**Sus scrofa A0A8D0NPK4, Trimethyllysine dioxygenase, mitochondrial**

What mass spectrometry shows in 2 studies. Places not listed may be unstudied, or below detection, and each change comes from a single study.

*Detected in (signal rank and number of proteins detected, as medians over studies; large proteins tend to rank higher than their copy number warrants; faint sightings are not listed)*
• pituitary gland — no. 1500 of 6400 (1 study)

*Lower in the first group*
• 240 days vs 60 days of age — backfat of Ningxiang barrow pigs — 1.6-fold (n=3)
• 360 days vs 60 days of age — backfat of Ningxiang barrow pigs — 1.7-fold (n=3)